## Acp5 (Tartrate-resistant acid phosphatase type 5) in Rattus norvegicus

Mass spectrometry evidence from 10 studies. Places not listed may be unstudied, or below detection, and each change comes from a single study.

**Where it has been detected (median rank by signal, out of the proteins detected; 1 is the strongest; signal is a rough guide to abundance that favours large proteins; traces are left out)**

periodontal ligament; no. 140 of 190 (1 study)
spleen; no. 930 of 2600 (1 study)
spinal cord; no. 2000 of 7100 (1 study)
glomerulus; no. 1900 of 6200 (1 study)
kidney; no. 2500 of 7300 (3 studies, 1900 to 2900)
cultured neuronal cells; no. 2900 of 6300 (1 study)
kidney tubules; no. 3300 of 5900 (1 study)

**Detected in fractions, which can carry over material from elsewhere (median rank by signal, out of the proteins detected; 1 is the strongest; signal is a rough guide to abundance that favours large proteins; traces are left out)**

cultured neuronal cells, culture medium; no. 570 of 2900 (1 study)

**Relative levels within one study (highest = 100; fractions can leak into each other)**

spleen 100, kidney 28, liver 14

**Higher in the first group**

right cerebral cortex of adult rats; MCAO with 7 days reperfusion vs sham: 4x (n=4)
right cerebral cortex of adult rats; MCAO with 14 days reperfusion vs sham: 2.7x (n=4)
liver microsomal fraction of adult male Wistar rats; morphine (10 mg/kg daily, 10 days) vs saline control: 2x (n=3)

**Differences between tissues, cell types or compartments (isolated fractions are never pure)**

femoral bone tissue of rats; defect callus with scaffold vs contralateral bone, diabetic rats, 21 days: 1.4x higher (n=4)
Rattus norvegicus; tubules vs glomeruli, after ex vivo perifusion: 4.8x lower (n=3)